**ILKAP integrin-linked kinase-associated serine/threonine phosphatase, Equus caballus**

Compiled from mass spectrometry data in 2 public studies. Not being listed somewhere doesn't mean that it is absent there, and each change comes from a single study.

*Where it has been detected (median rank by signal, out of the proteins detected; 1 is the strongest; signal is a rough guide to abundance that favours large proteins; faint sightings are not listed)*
- left atrium: #1200 of 2500 (1 study)
- left ventricle: #3000 of 4500 (1 study)
- right ventricle: #3000 of 4600 (1 study)
- right atrium: #3300 of 4800 (1 study)